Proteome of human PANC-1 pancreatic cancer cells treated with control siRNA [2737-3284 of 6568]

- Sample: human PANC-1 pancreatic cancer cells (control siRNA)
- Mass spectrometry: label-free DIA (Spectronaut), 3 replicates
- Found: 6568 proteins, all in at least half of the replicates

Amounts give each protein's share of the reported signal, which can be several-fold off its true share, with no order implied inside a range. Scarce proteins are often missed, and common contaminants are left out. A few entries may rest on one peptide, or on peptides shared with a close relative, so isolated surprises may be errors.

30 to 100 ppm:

| gene name | protein name |
| --- | --- |
| AAAS | Aladin |
| AACS | Acetoacetyl-CoA synthetase |
| ABCD1 | ATP-binding cassette sub-family D member 1 |
| ABCD3 | ATP-binding cassette sub-family D member 3 |
| ABI1 | Abl interactor 1 |
| ABL2 | Tyrosine-protein kinase ABL2 |
| ABT1 | Activator of basal transcription 1 |
| ACACB | Acetyl-CoA carboxylase 2 |
| ACADSB | Short/branched chain specific acyl-CoA dehydrogenase, mitochondrial |
| ACOT1 | Acyl-coenzyme A thioesterase 1 |
| ACSL1 | Long-chain-fatty-acid--CoA ligase 1 |
| ACYP1 | Acylphosphatase-1 |
| ADAM9 | Disintegrin and metalloproteinase domain-containing protein 9 |
| ADNP | Activity-dependent neuroprotector homeobox protein |
| AKAP13 | A-kinase anchor protein 13 |
| AKT1S1 | Proline-rich AKT1 substrate 1 |
| ALCAM | CD166 antigen |
| ALDH4A1 | Delta-1-pyrroline-5-carboxylate dehydrogenase, mitochondrial |
| ALG5 | Dolichyl-phosphate beta-glucosyltransferase |
| ALS2 | Alsin |
| AMPD2 | AMP deaminase 2 |
| ANAPC7 | Anaphase-promoting complex subunit 7 |
| ANKLE2 | Ankyrin repeat and LEM domain-containing protein 2 |
| ANKRD27 | Ankyrin repeat domain-containing protein 27 |
| APAF1 | Apoptotic protease-activating factor 1 |
| ARAF | Serine/threonine-protein kinase A-Raf |
| ARFGAP2 | ADP-ribosylation factor GTPase-activating protein 2 |
| ARGLU1 | Arginine and glutamate-rich protein 1 |
| ARHGEF1 | Rho guanine nucleotide exchange factor 1 |
| ARHGEF18 | Rho guanine nucleotide exchange factor 18 |
| ARHGEF28 | Rho guanine nucleotide exchange factor 28 |
| ARHGEF7 | Rho guanine nucleotide exchange factor 7 |
| ARMC6 | Armadillo repeat-containing protein 6 |
| ARMC8 | Armadillo repeat-containing protein 8 |
| ASCC3 | Activating signal cointegrator 1 complex subunit 3 |
| ASF1B | Histone chaperone ASF1B |
| ASPSCR1 | Tether containing UBX domain for GLUT4 |
| ATG12 | Ubiquitin-like protein ATG12 |
| ATG4B | Cysteine protease ATG4B |
| ATOX1 | Copper transport protein ATOX1 |
| ATP11A | Phospholipid-transporting ATPase IH |
| ATP5F1E/ATP5F1EP2 | ATP synthase F(1) complex subunit epsilon, mitochondrial |
| ATP6V1F | V-type proton ATPase subunit F |
| ATP6V1H | V-type proton ATPase subunit H |
| AURKAIP1 | Small ribosomal subunit protein mS38 |
| AXL | Tyrosine-protein kinase receptor UFO |
| BABAM1 | BRISC and BRCA1-A complex member 1 |
| BABAM2 | BRISC and BRCA1-A complex member 2 |
| BCAT2 | Branched-chain-amino-acid aminotransferase, mitochondrial |
| BET1 | BET1 homolog |
| BMI1 | Polycomb complex protein BMI-1 |
| BNIP1 | Vesicle transport protein SEC20 |
| BPGM | Bisphosphoglycerate mutase |
| BRCA2 | Breast cancer type 2 susceptibility protein |
| BRCC3 | Lys-63-specific deubiquitinase BRCC36 |
| BRD4 | Bromodomain-containing protein 4 |
| BROX | BRO1 domain-containing protein BROX |
| BUD23 | 18S rRNA (guanine-N(7))-methyltransferase |
| CA13 | Carbonic anhydrase 13 |
| CAAP1 | Caspase activity and apoptosis inhibitor 1 |
| CACNA2D1 | Voltage-dependent calcium channel subunit alpha-2/delta-1 |
| CALCOCO1 | Calcium-binding and coiled-coil domain-containing protein 1 |
| CAMK2G | Calcium/calmodulin-dependent protein kinase type II subunit gamma |
| CBL | E3 ubiquitin-protein ligase CBL |
| CCAR1 | Cell division cycle and apoptosis regulator protein 1 |
| CCDC88A | Girdin |
| CCN2 | CCN family member 2 |
| CCNK | Cyclin-K |
| CD276 | CD276 antigen |
| CD58 | Lymphocyte function-associated antigen 3 |
| CDC123 | Translation initiation factor eIF2 assembly protein |
| CDC34 | Ubiquitin-conjugating enzyme E2 R1 |
| CDK4 | Cyclin-dependent kinase 4 |
| CDK5RAP3 | CDK5 regulatory subunit-associated protein 3 |
| CDK8/CDK19 | Cyclin-dependent kinase 8 |
| CDKAL1 | Threonylcarbamoyladenosine tRNA methylthiotransferase |
| CEBPZOS | Protein CEBPZOS |
| CEP290 | Centrosomal protein of 290 kDa |
| CGAS | Cyclic GMP-AMP synthase |
| CHD1 | Chromodomain-helicase-DNA-binding protein 1 |
| CHLSN | Protein cholesin |
| CHRAC1 | Chromatin accessibility complex protein 1 |
| CIAO2A | Cytosolic iron-sulfur assembly component 2A |
| CIAO2B | Cytosolic iron-sulfur assembly component 2B |
| CLASP1 | CLIP-associating protein 1 |
| CLASP2 | CLIP-associating protein 2 |
| CMC1 | COX assembly mitochondrial protein homolog |
| CMTR1 | Cap-specific mRNA (nucleoside-2'-O-)-methyltransferase 1 |
| CNOT3 | CCR4-NOT transcription complex subunit 3 |
| CNOT9 | CCR4-NOT transcription complex subunit 9 |
| CNPY3 | Protein canopy homolog 3 |
| COG5 | Conserved oligomeric Golgi complex subunit 5 |
| COMMD3 | COMM domain-containing protein 3 |
| COQ7 | NADPH-dependent 3-demethoxyubiquinone 3-hydroxylase, mitochondrial |
| CPOX | Oxygen-dependent coproporphyrinogen-III oxidase, mitochondrial |
| CPT2 | Carnitine O-palmitoyltransferase 2, mitochondrial |
| CREB1 | Cyclic AMP-responsive element-binding protein 1 |
| CRELD2 | Protein disulfide isomerase CRELD2 |
| CRLF3 | Cytokine receptor-like factor 3 |
| CROCC | Rootletin |
| CRYZL1 | Quinone oxidoreductase-like protein 1 |
| CSK | Tyrosine-protein kinase CSK |
| CUL3 | Cullin-3 |
| CXADR | Coxsackievirus and adenovirus receptor |
| DAG1 | Dystroglycan 1 |
| DBR1 | Lariat debranching enzyme |
| DCAF8 | DDB1- and CUL4-associated factor 8 |
| DCK | Deoxycytidine kinase |
| DDX31 | ATP-dependent DNA helicase DDX31 |
| DDX49 | Probable ATP-dependent RNA helicase DDX49 |
| DDX54 | ATP-dependent RNA helicase DDX54 |
| DEGS1 | Sphingolipid delta(4)-desaturase DES1 |
| DERPC | Decreased expression in renal and prostate cancer protein |
| DHRS7B | Dehydrogenase/reductase SDR family member 7B |
| DIAPH2 | Protein diaphanous homolog 2 |
| DNAAF10 | Dynein axonemal assembly factor 10 |
| DNMBP | Dynamin-binding protein |
| DPAGT1 | UDP-N-acetylglucosamine--dolichyl-phosphate N-acetylglucosaminephosphotransferase |
| DPF2 | Zinc finger protein ubi-d4 |
| DUSP3 | Dual specificity protein phosphatase 3 |
| ECI2 | Enoyl-CoA delta isomerase 2 |
| EEA1 | Early endosome antigen 1 |
| EEF1AKMT2 | EEF1A lysine methyltransferase 2 |
| EEPD1 | Endonuclease/exonuclease/phosphatase family domain-containing protein 1 |
| EGLN1 | Egl nine homolog 1 |
| EHBP1 | EH domain-binding protein 1 |
| EHD2 | EH domain-containing protein 2 |
| EI24 | Etoposide-induced protein 2.4 homolog |
| EIF1AD | Probable RNA-binding protein EIF1AD |
| EIF5A2 | Eukaryotic translation initiation factor 5A-2 |
| EIPR1 | EARP and GARP complex-interacting protein 1 |
| EMC4 | ER membrane protein complex subunit 4 |
| EMC8 | ER membrane protein complex subunit 8 |
| ENY2 | Transcription and mRNA export factor ENY2 |
| EPPK1 | Epiplakin |
| ERC1 | ELKS/Rab6-interacting/CAST family member 1 |
| ERCC3 | General transcription and DNA repair factor IIH helicase/translocase subunit XPB |
| ERI3 | ERI1 exoribonuclease 3 |
| ERMP1 | Endoplasmic reticulum metallopeptidase 1 |
| EXOC2 | Exocyst complex component 2 |
| EXOC7 | Exocyst complex component 7 |
| EXOSC6 | Exosome complex component MTR3 |
| FADD | FAS-associated death domain protein |
| FAM114A1 | Protein NOXP20 |
| FAM120A | Constitutive coactivator of PPAR-gamma-like protein 1 |
| FDX1 | Adrenodoxin, mitochondrial |
| FECH | Ferrochelatase, mitochondrial |
| FERMT2 | Fermitin family homolog 2 |
| FIS1 | Mitochondrial fission 1 protein |
| FLAD1 | FAD synthase |
| FRG1 | Protein FRG1 |
| GADD45GIP1 | Large ribosomal subunit protein mL64 |
| GALK2 | N-acetylgalactosamine kinase |
| GATD1 | Glutamine amidotransferase-like class 1 domain-containing protein 1 |
| GBF1 | Golgi-specific brefeldin A-resistance guanine nucleotide exchange factor 1 |
| GCFC2 | Intron Large complex component GCFC2 |
| GEMIN4 | Gem-associated protein 4 |
| GGCX | Vitamin K-dependent gamma-carboxylase |
| GLA | Alpha-galactosidase A |
| GLCE | D-glucuronyl C5-epimerase |
| GLMN | Glomulin |
| GNAI1 | Guanine nucleotide-binding protein G(i) subunit alpha-1 |
| GNL3L | Guanine nucleotide-binding protein-like 3-like protein |
| GNPDA2 | Glucosamine-6-phosphate deaminase 2 |
| GNPNAT1 | Glucosamine 6-phosphate N-acetyltransferase |
| GOLPH3 | Golgi phosphoprotein 3 |
| GOLT1B | Vesicle transport protein GOT1B |
| GORASP2 | Golgi reassembly-stacking protein 2 |
| GOSR2 | Golgi SNAP receptor complex member 2 |
| GPATCH4 | G patch domain-containing protein 4 |
| GPX8 | Probable glutathione peroxidase 8 |
| GSPT2 | Eukaryotic peptide chain release factor GTP-binding subunit ERF3B |
| GTF2A2 | Transcription initiation factor IIA subunit 2 |
| GTF3C1 | General transcription factor 3C polypeptide 1 |
| GTF3C4 | General transcription factor 3C polypeptide 4 |
| GTF3C5 | General transcription factor 3C polypeptide 5 |
| GTPBP10 | GTP-binding protein 10 |
| GTPBP8 | GTP-binding protein 8 |
| HAGH | Hydroxyacylglutathione hydrolase, mitochondrial |
| HCFC2 | Host cell factor 2 |
| HDAC6 | Protein deacetylase HDAC6 |
| HGH1 | Protein HGH1 homolog |
| HMBS | Porphobilinogen deaminase |
| HMCES | Abasic site processing protein HMCES |
| HMMR | Hyaluronan mediated motility receptor |
| HOOK3 | Protein Hook homolog 3 |
| HS1BP3 | HCLS1-binding protein 3 |
| HSD17B11 | Estradiol 17-beta-dehydrogenase 11 |
| HSDL2 | Hydroxysteroid dehydrogenase-like protein 2 |
| HSP90AB3P | Putative heat shock protein HSP 90-beta-3 |
| HUS1 | Checkpoint protein HUS1 |
| ICE2 | Little elongation complex subunit 2 |
| IFIT1 | Antiviral innate immune response effector IFIT1 |
| ILVBL | 2-hydroxyacyl-CoA lyase 2 |
| IMP3 | U3 small nucleolar ribonucleoprotein protein IMP3 |
| IMPDH1 | Inosine-5'-monophosphate dehydrogenase 1 |
| INTS13 | Integrator complex subunit 13 |
| IREB2 | Iron-responsive element-binding protein 2 |
| IRF2BP2 | Interferon regulatory factor 2-binding protein 2 |
| ISOC2 | Isochorismatase domain-containing protein 2 |
| ITGB4 | Integrin beta-4 |
| ITPRIPL2 | Inositol 1,4,5-trisphosphate receptor-interacting protein-like 2 |
| ITSN2 | Intersectin-2 |
| KAT8 | Histone acetyltransferase KAT8 |
| KCT2 | Keratinocyte-associated transmembrane protein 2 |
| KDM1A | Lysine-specific histone demethylase 1A |
| KIFAP3 | Kinesin-associated protein 3 |
| KRAS | GTPase KRas |
| KRTCAP2 | Dolichyl-diphosphooligosaccharide--protein glycosyltransferase subunit KCP2 |
| KYAT3 | Kynurenine--oxoglutarate transaminase 3 |
| LAMA5 | Laminin subunit alpha-5 |
| LAMC1 | Laminin subunit gamma-1 |
| LARP7 | La-related protein 7 |
| LCLAT1 | Lysocardiolipin acyltransferase 1 |
| LCMT1 | Leucine carboxyl methyltransferase 1 |
| LDLR | Low-density lipoprotein receptor |
| LETMD1 | LETM1 domain-containing protein 1 |
| LGALS3BP | Galectin-3-binding protein |
| LIG3 | DNA ligase 3 |
| LIMD1 | LIM domain-containing protein 1 |
| LONP1 | Lon protease homolog, mitochondrial |
| LPP | Lipoma-preferred partner |
| LSM2 | U6 snRNA-associated Sm-like protein LSm2 |
| LSM3 | U6 snRNA-associated Sm-like protein LSm3 |
| LTV1 | Protein LTV1 homolog |
| MAN2A1 | Alpha-mannosidase 2 |
| MAPK3 | Mitogen-activated protein kinase 3 |
| MAPRE3 | Microtubule-associated protein RP/EB family member 3 |
| MARK3 | MAP/microtubule affinity-regulating kinase 3 |
| MBP | Myelin basic protein |
| MCCC1 | Methylcrotonoyl-CoA carboxylase subunit alpha, mitochondrial |
| ME3 | NADP-dependent malic enzyme, mitochondrial |
| MET | Hepatocyte growth factor receptor |
| METTL1 | tRNA (guanine-N(7)-)-methyltransferase |
| MGAT2 | Alpha-1,6-mannosyl-glycoprotein 2-beta-N-acetylglucosaminyltransferase |
| MGME1 | Mitochondrial genome maintenance exonuclease 1 |
| MIA3 | Transport and Golgi organization protein 1 homolog |
| MICAL1 | [F-actin]-monooxygenase MICAL1 |
| MICB | MHC class I polypeptide-related sequence B |
| MICOS13 | MICOS complex subunit MIC13 |
| MIEN1 | Migration and invasion enhancer 1 |
| MKLN1 | Muskelin |
| MLF2 | Myeloid leukemia factor 2 |
| MLH1 | DNA mismatch repair protein Mlh1 |
| MOB4 | MOB-like protein phocein |
| MPHOSPH10 | U3 small nucleolar ribonucleoprotein protein MPP10 |
| MRGBP | MRG/MORF4L-binding protein |
| MRPL1 | Large ribosomal subunit protein uL1m |
| MRPL11 | Large ribosomal subunit protein uL11m |
| MRPL13 | Large ribosomal subunit protein uL13m |
| MRPL20 | Large ribosomal subunit protein bL20m |
| MRPL21 | Large ribosomal subunit protein bL21m |
| MRPL4 | Large ribosomal subunit protein uL4m |
| MRPL40 | Large ribosomal subunit protein mL40 |
| MRPL41 | Large ribosomal subunit protein mL41 |
| MRPL53 | Large ribosomal subunit protein mL53 |
| MRPL54 | Large ribosomal subunit protein mL54 |
| MRPL58 | Large ribosomal subunit protein mL62 |
| MRPS10 | Small ribosomal subunit protein uS10m |
| MRPS15 | Small ribosomal subunit protein uS15m |
| MRPS18B | Small ribosomal subunit protein mS40 |
| MRPS25 | Small ribosomal subunit protein mS25 |
| MRPS26 | Small ribosomal subunit protein mS26 |
| MRPS31 | Small ribosomal subunit protein mS31 |
| MRPS34 | Small ribosomal subunit protein mS34 |
| MRTFB | Myocardin-related transcription factor B |
| MSMO1 | Methylsterol monooxygenase 1 |
| MT-ND4 | NADH-ubiquinone oxidoreductase chain 4 |
| MTERF3 | Transcription termination factor 3, mitochondrial |
| MYCBP2 | E3 ubiquitin-protein ligase MYCBP2 |
| MYO5A | Unconventional myosin-Va |
| NARS2 | Asparaginyl-tRNA synthetase |
| NCAPH2 | Condensin-2 complex subunit H2 |
| NCBP3 | Nuclear cap-binding protein subunit 3 |
| NCDN | Neurochondrin |
| NDUFA13 | NADH dehydrogenase [ubiquinone] 1 alpha subcomplex subunit 13 |
| NDUFAF3 | NADH dehydrogenase [ubiquinone] 1 alpha subcomplex assembly factor 3 |
| NDUFAF4 | NADH dehydrogenase [ubiquinone] 1 alpha subcomplex assembly factor 4 |
| NDUFS4 | NADH dehydrogenase [ubiquinone] iron-sulfur protein 4, mitochondrial |
| NEDD4L | E3 ubiquitin-protein ligase NEDD4-like |
| NELFA | Negative elongation factor A |
| NFKB1 | Nuclear factor NF-kappa-B p105 subunit |
| NFKB2 | Nuclear factor NF-kappa-B p100 subunit |
| NFX1 | Transcriptional repressor NF-X1 |
| NGDN | Neuroguidin |
| NIPSNAP3A | Protein NipSnap homolog 3A |
| NME2P1 | Putative nucleoside diphosphate kinase |
| NME7 | Nucleoside diphosphate kinase homolog 7 |
| NMI | N-myc-interactor |
| NOL10 | Nucleolar protein 10 |
| NOL7 | U3 small nucleolar RNA-associated protein NOL7 |
| NOM1 | Nucleolar MIF4G domain-containing protein 1 |
| NPC1 | NPC intracellular cholesterol transporter 1 |
| NRBP1 | Nuclear receptor-binding protein |
| NTMT1 | N-terminal Xaa-Pro-Lys N-methyltransferase 1 |
| NUDT11 | Diphosphoinositol polyphosphate phosphohydrolase 3-beta |
| NUDT19 | Acyl-coenzyme A diphosphatase NUDT19 |
| NUDT3 | Diphosphoinositol polyphosphate phosphohydrolase 1 |
| NUDT9 | ADP-ribose pyrophosphatase, mitochondrial |
| NUP214 | Nuclear pore complex protein Nup214 |
| NXT2 | NTF2-related export protein 2 |
| OGFOD1 | Prolyl 3-hydroxylase OGFOD1 |
| ORC4 | Origin recognition complex subunit 4 |
| OSBPL10 | Oxysterol-binding protein-related protein 10 |
| OSBPL11 | Oxysterol-binding protein-related protein 11 |
| OSBPL3 | Oxysterol-binding protein-related protein 3 |
| OSBPL8 | Oxysterol-binding protein-related protein 8 |
| OSBPL9 | Oxysterol-binding protein-related protein 9 |
| OSGEP | tRNA N6-adenosine threonylcarbamoyltransferase |
| OSTF1 | Osteoclast-stimulating factor 1 |
| OTUD5 | OTU domain-containing protein 5 |
| OTULIN | Ubiquitin thioesterase otulin |
| OXA1L | Mitochondrial inner membrane protein OXA1L |
| OXSR1 | Serine/threonine-protein kinase OSR1 |
| PAAF1 | Proteasomal ATPase-associated factor 1 |
| PARVA | Alpha-parvin |
| PCID2 | PCI domain-containing protein 2 |
| PCLAF | PCNA-associated factor |
| PDCL | Phosducin-like protein |
| PDCL3 | Phosducin-like protein 3 |
| PDLIM5 | PDZ and LIM domain protein 5 |
| PDPR | Pyruvate dehydrogenase phosphatase regulatory subunit, mitochondrial |
| PDXDC1 | Pyridoxal-dependent decarboxylase domain-containing protein 1 |
| PEX14 | Peroxisomal membrane protein PEX14 |
| PGM2L1 | Glucose 1,6-bisphosphate synthase |
| PIGK | GPI-anchor transamidase |
| PIP4K2B | Phosphatidylinositol 5-phosphate 4-kinase type-2 beta |
| PITPNA | Phosphatidylinositol transfer protein alpha isoform |
| PITRM1 | Presequence protease, mitochondrial |
| PLAU | Urokinase-type plasminogen activator |
| PLBD1 | Phospholipase B-like 1 |
| PLBD2 | Putative phospholipase B-like 2 |
| PLRG1 | Pleiotropic regulator 1 |
| PLXNA1 | Plexin-A1 |
| POLD1 | DNA polymerase delta catalytic subunit |
| POLE | DNA polymerase epsilon catalytic subunit A |
| POLR2G | DNA-directed RNA polymerase II subunit RPB7 |
| POLR2H | DNA-directed RNA polymerases I, II, and III subunit RPABC3 |
| POLR2I | DNA-directed RNA polymerase II subunit RPB9 |
| POLR3C | DNA-directed RNA polymerase III subunit RPC3 |
| POP1 | Ribonucleases P/MRP protein subunit POP1 |
| PPFIBP1 | Liprin-beta-1 |
| PPM1B | Protein phosphatase 1B |
| PPM1F | Protein phosphatase 1F |
| PPP1R8 | Nuclear inhibitor of protein phosphatase 1 |
| PPP2CA | Serine/threonine-protein phosphatase 2A catalytic subunit alpha isoform |
| PPP2R5C | Serine/threonine-protein phosphatase 2A 56 kDa regulatory subunit gamma isoform |
| PPP4R3B | Serine/threonine-protein phosphatase 4 regulatory subunit 3B |
| PRKAG1 | 5'-AMP-activated protein kinase subunit gamma-1 |
| PRKAR1B | cAMP-dependent protein kinase type I-beta regulatory subunit |
| PRKCQ | Protein kinase C theta type |
| PRPF38A | Pre-mRNA-splicing factor 38A |
| PRPSAP2 | Phosphoribosyl pyrophosphate synthase-associated protein 2 |
| PSIP1 | PC4 and SFRS1-interacting protein |
| PSPH | Phosphoserine phosphatase |
| PTDSS1 | Phosphatidylserine synthase 1 |
| PTEN | Phosphatidylinositol 3,4,5-trisphosphate 3-phosphatase and dual-specificity protein phosphatase PTEN |
| PTGR2 | Prostaglandin reductase 2 |
| PTP4A2 | Protein tyrosine phosphatase type IVA 2 |
| PTPN2 | Tyrosine-protein phosphatase non-receptor type 2 |
| PUDP | Pseudouridine-5'-phosphatase |
| PUM3 | Pumilio homolog 3 |
| PURA | Transcriptional activator protein Pur-alpha |
| PUS7 | Pseudouridylate synthase 7 homolog |
| PYCR3 | Pyrroline-5-carboxylate reductase 3 |
| Q6ZSR9 | Uncharacterized protein FLJ45252 |
| RAB31 | Ras-related protein Rab-31 |
| RAB33B | Ras-related protein Rab-33B |
| RAB8A | Ras-related protein Rab-8A |
| RAB9A | Ras-related protein Rab-9A |
| RABGGTB | Geranylgeranyl transferase type-2 subunit beta |
| RAD21 | Double-strand-break repair protein rad21 homolog |
| RAF1 | RAF proto-oncogene serine/threonine-protein kinase |
| RANBP9 | Ran-binding protein 9 |
| RAP2C | Ras-related protein Rap-2c |
| RB1 | Retinoblastoma-associated protein |
| RBBP5 | Retinoblastoma-binding protein 5 |
| RBM10 | RNA-binding protein 10 |
| RBM26 | RNA-binding protein 26 |
| RBM42 | RNA-binding protein 42 |
| RBM7 | RNA-binding protein 7 |
| RBMX2 | RNA-binding motif protein, X-linked 2 |
| RDH13 | Retinol dehydrogenase 13 |
| RETREG3 | Reticulophagy regulator 3 |
| RGS10 | Regulator of G-protein signaling 10 |
| RHOT1 | Mitochondrial Rho GTPase 1 |
| RIOX2 | Ribosomal oxygenase 2 |
| RMDN1 | Regulator of microtubule dynamics protein 1 |
| RMDN3 | Regulator of microtubule dynamics protein 3 |
| RNF20 | E3 ubiquitin-protein ligase BRE1A |
| RNF40 | E3 ubiquitin-protein ligase BRE1B |
| RPIA | Ribose-5-phosphate isomerase |
| RPL7L1 | Ribosomal protein uL30-like |
| RPP38 | Ribonuclease P protein subunit p38 |
| RPS6KA1 | Ribosomal protein S6 kinase alpha-1 |
| RRP8 | Ribosomal RNA-processing protein 8 |
| RTCA | RNA 3'-terminal phosphate cyclase |
| RUSC1 | AP-4 complex accessory subunit RUSC1 |
| RWDD1 | RWD domain-containing protein 1 |
| SAP30BP | SAP30-binding protein |
| SART1 | U4/U6.U5 tri-snRNP-associated protein 1 |
| SCAF4 | SR-related and CTD-associated factor 4 |
| SCAF8 | SR-related and CTD-associated factor 8 |
| SCD | Stearoyl-CoA desaturase |
| SCN7A | Sodium channel protein type 7 subunit alpha |
| SCYL1 | N-terminal kinase-like protein |
| SEC24B | Protein transport protein Sec24B |
| SEC24D | Protein transport protein Sec24D |
| SEC62 | Translocation protein SEC62 |
| SEL1L | Protein sel-1 homolog 1 |
| SENP3 | Sentrin-specific protease 3 |
| SEPTIN8 | Septin-8 |
| SERPINE1 | Plasminogen activator inhibitor 1 |
| SFXN3 | Sideroflexin-3 |
| SGPP1 | Sphingosine-1-phosphate phosphatase 1 |
| SHC1 | SHC-transforming protein 1 |
| SIN3A | Paired amphipathic helix protein Sin3a |
| SKIC2 | Superkiller complex protein 2 |
| SLC12A2 | Solute carrier family 12 member 2 |
| SLC29A1 | Equilibrative nucleoside transporter 1 |
| SLC2A1 | Solute carrier family 2, facilitated glucose transporter member 1 |
| SLC35A4 | SLC35A4 upstream open reading frame protein |
| SLC38A1 | Sodium-coupled neutral amino acid symporter 1 |
| SLC39A10 | Zinc transporter ZIP10 |
| SLC4A2 | Anion exchange protein 2 |
| SLCO4A1 | Solute carrier organic anion transporter family member 4A1 |
| SMAP2 | Stromal membrane-associated protein 2 |
| SMARCE1 | SWI/SNF-related matrix-associated actin-dependent regulator of chromatin subfamily E member 1 |
| SMIM12 | Small integral membrane protein 12 |
| SNRPB2 | U2 small nuclear ribonucleoprotein B'' |
| SNX15 | Sorting nexin-15 |
| SPAG5 | Sperm-associated antigen 5 |
| SPAG7 | Sperm-associated antigen 7 |
| SPDL1 | Protein Spindly |
| SPECC1 | Cytospin-B |
| SPEN | Msx2-interacting protein |
| SPG7 | Mitochondrial inner membrane m-AAA protease component paraplegin |
| SPRY4 | Protein sprouty homolog 4 |
| SPRYD4 | SPRY domain-containing protein 4 |
| SPRYD7 | SPRY domain-containing protein 7 |
| SPTLC2 | Serine palmitoyltransferase 2 |
| SREK1 | Splicing regulatory glutamine/lysine-rich protein 1 |
| SRSF11 | Serine/arginine-rich splicing factor 11 |
| STAG2 | Cohesin subunit SA-2 |
| STAM | Signal transducing adapter molecule 1 |
| STARD3NL | STARD3 N-terminal-like protein |
| STAT5B | Signal transducer and activator of transcription 5B |
| STAU2 | Double-stranded RNA-binding protein Staufen homolog 2 |
| STBD1 | Starch-binding domain-containing protein 1 |
| STX12 | Syntaxin-12 |
| STX18 | Syntaxin-18 |
| STX5 | Syntaxin-5 |
| STXBP3 | Syntaxin-binding protein 3 |
| STXBP5 | Syntaxin-binding protein 5 |
| SUGP2 | SURP and G-patch domain-containing protein 2 |
| SYNM | Synemin |
| SYVN1 | E3 ubiquitin-protein ligase synoviolin |
| TACO1 | Translational activator of cytochrome c oxidase 1 |
| TBC1D5 | TBC1 domain family member 5 |
| TFB1M | Dimethyladenosine transferase 1, mitochondrial |
| THG1L | Probable tRNA(His) guanylyltransferase |
| THOC6 | THO complex subunit 6 |
| THOC7 | THO complex subunit 7 |
| THYN1 | Thymocyte nuclear protein 1 |
| TIMM10 | Mitochondrial import inner membrane translocase subunit Tim10 |
| TIMM17A | Mitochondrial import inner membrane translocase subunit Tim17-A |
| TIMM9 | Mitochondrial import inner membrane translocase subunit Tim9 |
| TJP1 | Tight junction protein 1 |
| TLE3 | Transducin-like enhancer protein 3 |
| TMED8 | Protein TMED8 |
| TMEM123 | Porimin |
| TMEM214 | Transmembrane protein 214 |
| TMEM258 | Dolichyl-diphosphooligosaccharide--protein glycosyltransferase subunit TMEM258 |
| TMEM63B | Mechanosensitive cation channel TMEM63B |
| TMEM97 | Sigma intracellular receptor 2 |
| TMOD2 | Tropomodulin-2 |
| TNKS1BP1 | 182 kDa tankyrase-1-binding protein |
| TNPO3 | Transportin-3 |
| TNRC6A | Trinucleotide repeat-containing gene 6A protein |
| TNRC6B | Trinucleotide repeat-containing gene 6B protein |
| TOM1L1 | TOM1-like protein 1 |
| TOR1B | Torsin-1B |
| TP53I11 | Tumor protein p53-inducible protein 11 |
| TP53I3 | Quinone oxidoreductase PIG3 |
| TPMT | Thiopurine S-methyltransferase |
| TPRG1L | Tumor protein p63-regulated gene 1-like protein |
| TRAPPC1 | Trafficking protein particle complex subunit 1 |
| TRAPPC5 | Trafficking protein particle complex subunit 5 |
| TRIM4 | E3 ubiquitin-protein ligase TRIM4 |
| TRIP11 | Thyroid receptor-interacting protein 11 |
| TRMT1 | tRNA (guanine(26)-N(2))-dimethyltransferase |
| TRMT11 | tRNA (guanine(10)-N(2))-methyltransferase TRMT11 |
| TSC22D2 | TSC22 domain family protein 2 |
| TSEN54 | tRNA-splicing endonuclease subunit Sen54 |
| TSPAN15 | Tetraspanin-15 |
| TSPAN31 | Tetraspanin-31 |
| TSPO | Translocator protein |
| TSPY9/TSPY2/TSPY3/… | Testis-specific Y-encoded protein 9 |
| TTC13 | Tetratricopeptide repeat protein 13 |
| TTK | Dual specificity protein kinase TTK |
| TUBA4A | Tubulin alpha-4A chain |
| TUBGCP2 | Gamma-tubulin complex component 2 |
| TXNDC9 | Thioredoxin domain-containing protein 9 |
| UBE2G2 | Ubiquitin-conjugating enzyme E2 G2 |
| UBE2O | (E3-independent) E2 ubiquitin-conjugating enzyme |
| UBE2R2 | Ubiquitin-conjugating enzyme E2 R2 |
| UBE4B | Ubiquitin conjugation factor E4 B |
| UBL4A | Ubiquitin-like protein 4A |
| UBQLN2 | Ubiquilin-2 |
| UBXN4 | UBX domain-containing protein 4 |
| UEVLD | Ubiquitin-conjugating enzyme E2 variant 3 |
| UPF3B | Regulator of nonsense transcripts 3B |
| UQCRQ | Cytochrome b-c1 complex subunit 8 |
| USP15 | Ubiquitin carboxyl-terminal hydrolase 15 |
| USP24 | Ubiquitin carboxyl-terminal hydrolase 24 |
| USP28 | Ubiquitin carboxyl-terminal hydrolase 28 |
| USP47 | Ubiquitin carboxyl-terminal hydrolase 47 |
| UTP15 | U3 small nucleolar RNA-associated protein 15 homolog |
| UTP20 | Small subunit processome component 20 homolog |
| UTP3 | Something about silencing protein 10 |
| UTP4 | U3 small nucleolar RNA-associated protein 4 homolog |
| VMA21 | Vacuolar ATPase assembly integral membrane protein VMA21 |
| VPS36 | Vacuolar protein-sorting-associated protein 36 |
| VRK2 | Serine/threonine-protein kinase VRK2 |
| WASHC3 | WASH complex subunit 3 |
| WASHC4 | WASH complex subunit 4 |
| WASHC5 | WASH complex subunit 5 |
| WDHD1 | WD repeat and HMG-box DNA-binding protein 1 |
| WDR26 | WD repeat-containing protein 26 |
| WDR4 | tRNA (guanine-N(7)-)-methyltransferase non-catalytic subunit WDR4 |
| WTAP | Pre-mRNA-splicing regulator WTAP |
| XXYLT1 | Xyloside xylosyltransferase 1 |
| YAP1 | Transcriptional coactivator YAP1 |
| YEATS4 | YEATS domain-containing protein 4 |
| YIPF3 | Protein YIPF3 |
| YTHDC1 | YTH domain-containing protein 1 |
| YY1 | Transcriptional repressor protein YY1 |
| ZC3H7B | Zinc finger CCCH domain-containing protein 7B |
| ZC3HAV1L | Zinc finger CCCH-type antiviral protein 1-like |
| ZEB1 | Zinc finger E-box-binding homeobox 1 |
| ZFYVE16 | Zinc finger FYVE domain-containing protein 16 |
| ZMAT2 | Zinc finger matrin-type protein 2 |
| ZNF217 | Zinc finger protein 217 |
| ZNF598 | E3 ubiquitin-protein ligase ZNF598 |
| ZNHIT6 | Box C/D snoRNA protein 1 |
| ZW10 | Centromere/kinetochore protein zw10 homolog |
| ZWILCH | Protein zwilch homolog |
| ZZEF1 | Zinc finger ZZ-type and EF-hand domain-containing protein 1 |